== DPYSL3 (Dihydropyrimidinase like 3), Callithrix jacchus ==

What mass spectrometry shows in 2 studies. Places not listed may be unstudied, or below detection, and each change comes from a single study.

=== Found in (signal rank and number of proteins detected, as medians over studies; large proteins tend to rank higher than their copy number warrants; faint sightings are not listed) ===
- testicular peritubular cells; no. 64 of 2200 (1 study)
- testis; no. 970 of 2500 (1 study)

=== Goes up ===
- immortalized marmoset testicular peritubular cells (iMKTPC) in culture | bleomycin (25 µg/ml, 24 h, analysed after 10 days) vs DMSO vehicle | 2.2x (n=4)